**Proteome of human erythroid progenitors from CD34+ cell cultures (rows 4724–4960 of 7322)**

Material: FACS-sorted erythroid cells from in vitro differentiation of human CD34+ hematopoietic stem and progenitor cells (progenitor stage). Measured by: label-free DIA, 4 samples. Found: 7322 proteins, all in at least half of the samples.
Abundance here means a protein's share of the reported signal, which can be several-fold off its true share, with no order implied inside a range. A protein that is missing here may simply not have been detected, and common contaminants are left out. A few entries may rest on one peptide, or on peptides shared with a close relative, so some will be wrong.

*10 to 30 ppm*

| Gene | Accession | Description |
| --- | --- | --- |
| ABCB8 | Q9NUT2 | Mitochondrial potassium channel ATP-binding subunit |
| ABHD17B | Q5VST6 | Alpha/beta hydrolase domain-containing protein 17B |
| ACAP1 | Q15027 | Arf-GAP with coiled-coil, ANK repeat and PH domain-containing protein 1 |
| ACOT8 | O14734 | Acyl-coenzyme A thioesterase 8 |
| AFG2B | Q9BVQ7 | ATPase family gene 2 protein homolog B |
| AKT1 | P31749 | RAC-alpha serine/threonine-protein kinase |
| ALG9 | Q9H6U8 | Alpha-1,2-mannosyltransferase ALG9 |
| ANAPC10 | Q9UM13 | Anaphase-promoting complex subunit 10 |
| ANAPC16 | Q96DE5 | Anaphase-promoting complex subunit 16 |
| AP3S2 | P59780 | AP-3 complex subunit sigma-2 |
| ARHGAP45 | Q92619 | Rho GTPase-activating protein 45 |
| ARIH2 | O95376 | E3 ubiquitin-protein ligase ARIH2 |
| ARK2N | Q96B23 | Protein ARK2N |
| ASCC2 | Q9H1I8 | Activating signal cointegrator 1 complex subunit 2 |
| ATG9A | Q7Z3C6 | Autophagy-related protein 9A |
| ATP13A3 | Q9H7F0 | Polyamine-transporting ATPase 13A3 |
| BBX | Q8WY36 | HMG box transcription factor BBX |
| BCL10 | O95999 | B-cell lymphoma/leukemia 10 |
| BECN1 | Q14457 | Beclin-1 |
| BIRC6 | Q9NR09 | Dual E2 ubiquitin-conjugating enzyme/E3 ubiquitin-protein ligase BIRC6 |
| BLM | P54132 | RecQ-like DNA helicase BLM |
| BORCS7 | Q96B45 | BLOC-1-related complex subunit 7 |
| BRD2 | P25440 | Bromodomain-containing protein 2 |
| C1QA | P02745 | Complement C1q subcomponent subunit A |
| CAAP1 | Q9H8G2 | Caspase activity and apoptosis inhibitor 1 |
| CAVIN2 | O95810 | Caveolae-associated protein 2 |
| CBX4 | O00257 | E3 SUMO-protein ligase CBX4 |
| CCDC102B | Q68D86 | Coiled-coil domain-containing protein 102B |
| CCDC127 | Q96BQ5 | Coiled-coil domain-containing protein 127 |
| CCDC93 | Q567U6 | Coiled-coil domain-containing protein 93 |
| CCNY | Q8ND76 | Cyclin-Y |
| CDPF1 | Q6NVV7 | Cysteine-rich DPF motif domain-containing protein 1 |
| CEP128 | Q6ZU80 | Centrosomal protein of 128 kDa |
| CEP250 | Q9BV73 | Centrosome-associated protein CEP250 |
| CHTOP | Q9Y3Y2 | Chromatin target of PRMT1 protein |
| CLCN6 | P51797 | H(+)/Cl(-) exchange transporter 6 |
| CLN5 | O75503 | Bis(monoacylglycero)phosphate synthase CLN5 |
| COG2 | Q14746 | Conserved oligomeric Golgi complex subunit 2 |
| COMMD10 | Q9Y6G5 | COMM domain-containing protein 10 |
| COQ6 | Q9Y2Z9 | Ubiquinone biosynthesis monooxygenase COQ6, mitochondrial |
| CTBS | Q01459 | Di-N-acetylchitobiase |
| CWC27 | Q6UX04 | Spliceosome-associated protein CWC27 homolog |
| CYB561D2 | O14569 | Transmembrane reductase CYB561D2 |
| CYTH1 | Q15438 | Cytohesin-1 |
| DENND3 | A2RUS2 | DENN domain-containing protein 3 |
| DENND4A | Q7Z401 | C-myc promoter-binding protein |
| DGKZ | Q13574 | Diacylglycerol kinase zeta |
| DHTKD1 | Q96HY7 | 2-oxoadipate dehydrogenase complex component E1 |
| DLC1 | Q96QB1 | Rho GTPase-activating protein 7 |
| DLGAP4 | Q9Y2H0 | Disks large-associated protein 4 |
| DNAJC1 | Q96KC8 | DnaJ homolog subfamily C member 1 |
| ELOVL1 | Q9BW60 | Very long chain fatty acid elongase 1 |
| EMC3 | Q9P0I2 | ER membrane protein complex subunit 3 |
| ENDOG | Q14249 | Endonuclease G, mitochondrial |
| ERGIC2 | Q96RQ1 | Endoplasmic reticulum-Golgi intermediate compartment protein 2 |
| ERGIC3 | Q9Y282 | Endoplasmic reticulum-Golgi intermediate compartment protein 3 |
| ERMAP | Q96PL5 | Erythroid membrane-associated protein |
| EXPH5 | Q8NEV8 | Exophilin-5 |
| FAM118B | Q9BPY3 | Protein FAM118B |
| FAM20B | O75063 | Glycosaminoglycan xylosylkinase |
| FAS | P25445 | Tumor necrosis factor receptor superfamily member 6 |
| FASTKD5 | Q7L8L6 | FAST kinase domain-containing protein 5, mitochondrial |
| FBXO4 | Q9UKT5 | F-box only protein 4 |
| FDX2 | Q6P4F2 | Ferredoxin-2, mitochondrial |
| FHOD1 | Q9Y613 | FH1/FH2 domain-containing protein 1 |
| FIBP | O43427 | Acidic fibroblast growth factor intracellular-binding protein |
| FURIN | P09958 | Furin |
| GAK | O14976 | Cyclin-G-associated kinase |
| GALNT7 | Q86SF2 | N-acetylgalactosaminyltransferase 7 |
| GET4 | Q7L5D6 | Golgi to ER traffic protein 4 homolog |
| GMNN | O75496 | Geminin |
| GUF1 | Q8N442 | Translation factor GUF1, mitochondrial |
| HAUS3 | Q68CZ6 | HAUS augmin-like complex subunit 3 |
| HAUS7 | Q99871 | HAUS augmin-like complex subunit 7 |
| HDDC2 | Q7Z4H3 | 5'-deoxynucleotidase HDDC2 |
| HERC1 | Q15751 | Probable E3 ubiquitin-protein ligase HERC1 |
| HGSNAT | Q68CP4 | Heparan-alpha-glucosaminide N-acetyltransferase |
| HIRIP3 | Q9BW71 | HIRA-interacting protein 3 |
| HOMEZ | Q8IX15 | Homeobox and leucine zipper protein Homez |
| HPS1 | Q92902 | BLOC-3 complex member HPS1 |
| HPS6 | Q86YV9 | BLOC-2 complex member HPS6 |
| IFT27 | Q9BW83 | Intraflagellar transport protein 27 homolog |
| INCENP | Q9NQS7 | Inner centromere protein |
| ISCA1 | Q9BUE6 | Iron-sulfur cluster assembly 1 homolog, mitochondrial |
| IVNS1ABP | Q9Y6Y0 | Influenza virus NS1A-binding protein |
| KIF20A | O95235 | Kinesin-like protein KIF20A |
| KIF23 | Q02241 | Kinesin-like protein KIF23 |
| KLF16 | Q9BXK1 | Krueppel-like factor 16 |
| LIN52 | Q52LA3 | Protein lin-52 homolog |
| MACO1 | Q8N5G2 | Macoilin |
| MAF1 | Q9H063 | Repressor of RNA polymerase III transcription MAF1 homolog |
| MAFG | O15525 | Transcription factor MafG |
| MAP2K7 | O14733 | Dual specificity mitogen-activated protein kinase kinase 7 |
| MAP4K5 | Q9Y4K4 | Mitogen-activated protein kinase kinase kinase kinase 5 |
| MAPK8 | P45983 | Mitogen-activated protein kinase 8 |
| MARK2 | Q7KZI7 | Serine/threonine-protein kinase MARK2 |
| MCL1 | Q07820 | Induced myeloid leukemia cell differentiation protein Mcl-1 |
| MED14 | O60244 | Mediator of RNA polymerase II transcription subunit 14 |
| MED25 | Q71SY5 | Mediator of RNA polymerase II transcription subunit 25 |
| MED4 | Q9NPJ6 | Mediator of RNA polymerase II transcription subunit 4 |
| MEN1 | O00255 | Menin |
| MGA | Q8IWI9 | MAX gene-associated protein |
| MGST2 | Q99735 | Microsomal glutathione S-transferase 2 |
| MINDY3 | Q9H8M7 | Ubiquitin carboxyl-terminal hydrolase MINDY-3 |
| MIOS | Q9NXC5 | GATOR2 complex protein MIOS |
| MIS12 | Q9H081 | Protein MIS12 homolog |
| MKRN2 | Q9H000 | E3 ubiquitin-protein ligase makorin-2 |
| MMP24OS | A0A0U1RRL7 | Protein MMP24OS |
| MMTAG2 | Q9BU76 | Multiple myeloma tumor-associated protein 2 |
| MNAT1 | P51948 | CDK-activating kinase assembly factor MAT1 |
| MOB1A | Q9H8S9 | MOB kinase activator 1A |
| MOCS3 | O95396 | Adenylyltransferase and sulfurtransferase MOCS3 |
| MON2 | Q7Z3U7 | Protein MON2 homolog |
| MOSPD2 | Q8NHP6 | Motile sperm domain-containing protein 2 |
| MPDU1 | O75352 | Mannose-P-dolichol utilization defect 1 protein |
| MRM1 | Q6IN84 | rRNA methyltransferase 1, mitochondrial |
| MRPS21 | P82921 | Small ribosomal subunit protein bS21m |
| MRTFB | Q9ULH7 | Myocardin-related transcription factor B |
| MTM1 | Q13496 | Myotubularin |
| MVB12A | Q96EY5 | Multivesicular body subunit 12A |
| MYO9B | Q13459 | Unconventional myosin-IXb |
| NAA20 | P61599 | N-alpha-acetyltransferase 20 |
| NAT14 | Q8WUY8 | Probable N-acetyltransferase 14 |
| NEMP1 | O14524 | Nuclear envelope integral membrane protein 1 |
| NFRKB | Q6P4R8 | Nuclear factor related to kappa-B-binding protein |
| NR3C1 | P04150 | Glucocorticoid receptor |
| NUDT16L1 | Q9BRJ7 | Tudor-interacting repair regulator protein |
| NUMBL | Q9Y6R0 | Numb-like protein |
| OBI1 | Q5W0B1 | ORC ubiquitin ligase 1 |
| OGFOD3 | Q6PK18 | 2-oxoglutarate and iron-dependent oxygenase domain-containing protein 3 |
| ORM2 | P19652 | Alpha-1-acid glycoprotein 2 |
| ORMDL1 | Q9P0S3 | ORM1-like protein 1 |
| ORMDL2 | Q53FV1 | ORM1-like protein 2 |
| OSBPL11 | Q9BXB4 | Oxysterol-binding protein-related protein 11 |
| PAXBP1 | Q9Y5B6 | PAX3- and PAX7-binding protein 1 |
| PDF | Q9HBH1 | Peptide deformylase, mitochondrial |
| PEX1 | O43933 | Peroxisomal ATPase PEX1 |
| PHC3 | Q8NDX5 | Polyhomeotic-like protein 3 |
| PHF2 | O75151 | Lysine-specific demethylase PHF2 |
| PI4KB | Q9UBF8 | Phosphatidylinositol 4-kinase beta |
| PIP4P1 | Q86T03 | Type 1 phosphatidylinositol 4,5-bisphosphate 4-phosphatase |
| PLCL1 | Q15111 | Inactive phospholipase C-like protein 1 |
| PLPP6 | Q8IY26 | Polyisoprenoid diphosphate/phosphate phosphohydrolase PLPP6 |
| PNPLA6 | Q8IY17 | Patatin-like phospholipase domain-containing protein 6 |
| POGZ | Q7Z3K3 | Pogo transposable element with ZNF domain |
| POLE2 | P56282 | DNA polymerase epsilon subunit 2 |
| POLR3E | Q9NVU0 | DNA-directed RNA polymerase III subunit RPC5 |
| PON2 | Q15165 | Serum paraoxonase/arylesterase 2 |
| PPP2R5B | Q15173 | Serine/threonine-protein phosphatase 2A 56 kDa regulatory subunit beta isoform |
| PRDM2 | Q13029 | PR domain zinc finger protein 2 |
| PRKCD | Q05655 | Protein kinase C delta type |
| PRNP | P04156 | Major prion protein |
| PRR11 | Q96HE9 | Proline-rich protein 11 |
| PTPN12 | Q05209 | Tyrosine-protein phosphatase non-receptor type 12 |
| PUDP | Q08623 | Pseudouridine-5'-phosphatase |
| PYGM | P11217 | Glycogen phosphorylase, muscle form |
| RAD54B | Q9Y620 | DNA repair and recombination protein RAD54B |
| RAP2C | Q9Y3L5 | Ras-related protein Rap-2c |
| RBM19 | Q9Y4C8 | Probable RNA-binding protein 19 |
| RFESD | Q8TAC1 | Rieske domain-containing protein |
| RIOK2 | Q9BVS4 | Serine/threonine-protein kinase RIO2 |
| RNF31 | Q96EP0 | E3 ubiquitin-protein ligase RNF31 |
| RRAGA | Q7L523 | Ras-related GTP-binding protein A |
| RREB1 | Q92766 | Ras-responsive element-binding protein 1 |
| RRM2B | Q7LG56 | Ribonucleoside-diphosphate reductase subunit M2 B |
| RRP36 | Q96EU6 | Ribosomal RNA processing protein 36 homolog |
| SAMD9 | Q5K651 | Sterile alpha motif domain-containing protein 9 |
| SCARA5 | Q6ZMJ2 | Scavenger receptor class A member 5 |
| SDC4 | P31431 | Syndecan-4 |
| SDHAF2 | Q9NX18 | Succinate dehydrogenase assembly factor 2, mitochondrial |
| SGF29 | Q96ES7 | SAGA-associated factor 29 |
| SGTB | Q96EQ0 | Small glutamine-rich tetratricopeptide repeat-containing protein beta |
| SHCBP1 | Q8NEM2 | SHC SH2 domain-binding protein 1 |
| SLAIN2 | Q9P270 | SLAIN motif-containing protein 2 |
| SLC25A19 | Q9HC21 | Mitochondrial thiamine pyrophosphate carrier |
| SLC37A4 | O43826 | Glucose-6-phosphate exchanger SLC37A4 |
| SLC38A10 | Q9HBR0 | Solute carrier family 38 member 10 |
| SLC44A1 | Q8WWI5 | Choline transporter-like protein 1 |
| SLC5A3 | P53794 | Sodium/myo-inositol cotransporter |
| SLC66A2 | Q8N2U9 | Solute carrier family 66 member 2 |
| SMAD4 | Q13485 | Mothers against decapentaplegic homolog 4 |
| SMAD5 | Q99717 | Mothers against decapentaplegic homolog 5 |
| SMARCAD1 | Q9H4L7 | SWI/SNF-related matrix-associated actin-dependent regulator of chromatin subfamily A containing DEAD/H box 1 |
| SMARCAL1 | Q9NZC9 | SWI/SNF-related matrix-associated actin-dependent regulator of chromatin subfamily A-like protein 1 |
| SMG8 | Q8ND04 | Nonsense-mediated mRNA decay factor SMG8 |
| SNX15 | Q9NRS6 | Sorting nexin-15 |
| SPAG5 | Q96R06 | Sperm-associated antigen 5 |
| SPDL1 | Q96EA4 | Protein Spindly |
| SPG7 | Q9UQ90 | Mitochondrial inner membrane m-AAA protease component paraplegin |
| SS18L2 | Q9UHA2 | SS18-like protein 2 |
| STRIP1 | Q5VSL9 | Striatin-interacting protein 1 |
| STX6 | O43752 | Syntaxin-6 |
| STYX | Q8WUJ0 | Serine/threonine/tyrosine-interacting protein |
| SUSD6 | Q92537 | Sushi domain-containing protein 6 |
| SYTL4 | Q96C24 | Synaptotagmin-like protein 4 |
| TAB1 | Q15750 | TGF-beta-activated kinase 1 and MAP3K7-binding protein 1 |
| TAF2 | Q6P1X5 | Transcription initiation factor TFIID subunit 2 |
| TAF6 | P49848 | Transcription initiation factor TFIID subunit 6 |
| TANC1 | Q9C0D5 | Protein TANC1 |
| TBC1D2B | Q9UPU7 | TBC1 domain family member 2B |
| TEX30 | Q5JUR7 | Testis-expressed protein 30 |
| TFB1M | Q8WVM0 | Dimethyladenosine transferase 1, mitochondrial |
| THAP11 | Q96EK4 | THAP domain-containing protein 11 |
| TIMELESS | Q9UNS1 | Protein timeless homolog |
| TLE1 | Q04724 | Transducin-like enhancer protein 1 |
| TMEM106B | Q9NUM4 | Transmembrane protein 106B |
| TMEM223 | A0PJW6 | Transmembrane protein 223 |
| TMEM69 | Q5SWH9 | Transmembrane protein 69 |
| TMEM70 | Q9BUB7 | Transmembrane protein 70, mitochondrial |
| TONSL | Q96HA7 | Tonsoku-like protein |
| TOR3A | Q9H497 | Torsin-3A |
| TRIM27 | P14373 | Zinc finger protein RFP |
| TRIM56 | Q9BRZ2 | E3 ubiquitin-protein ligase TRIM56 |
| TTI2 | Q6NXR4 | TELO2-interacting protein 2 |
| TUBGCP4 | Q9UGJ1 | Gamma-tubulin complex component 4 |
| TXNIP | Q9H3M7 | Thioredoxin-interacting protein |
| UBE2Q1 | Q7Z7E8 | Ubiquitin-conjugating enzyme E2 Q1 |
| UBR1 | Q8IWV7 | E3 ubiquitin-protein ligase UBR1 |
| UCHL1 | P09936 | Ubiquitin carboxyl-terminal hydrolase isozyme L1 |
| UFSP2 | Q9NUQ7 | Ufm1-specific protease 2 |
| USF2 | Q15853 | Upstream stimulatory factor 2 |
| USP32 | Q8NFA0 | Ubiquitin carboxyl-terminal hydrolase 32 |
| VPS18 | Q9P253 | Vacuolar protein sorting-associated protein 18 homolog |
| VPS72 | Q15906 | Vacuolar protein sorting-associated protein 72 homolog |
| WASHC5 | Q12768 | WASH complex subunit 5 |
| WDR11 | Q9BZH6 | WD repeat-containing protein 11 |
| WDR37 | Q9Y2I8 | WD repeat-containing protein 37 |
| WDR81 | Q562E7 | WD repeat-containing protein 81 |
| XXYLT1 | Q8NBI6 | Xyloside xylosyltransferase 1 |
| YEATS4 | O95619 | YEATS domain-containing protein 4 |
| YPEL5 | P62699 | Protein yippee-like 5 |
| ZFP91 | Q96JP5 | E3 ubiquitin-protein ligase ZFP91 |
| ZFPL1 | O95159 | Zinc finger protein-like 1 |
| ZNF148 | Q9UQR1 | Zinc finger protein 148 |
| ZNF385A | Q96PM9 | Zinc finger protein 385A |
| ZNF592 | Q92610 | Zinc finger protein 592 |
| ZWINT | O95229 | Outer kinetochore KNL1 complex subunit ZWINT |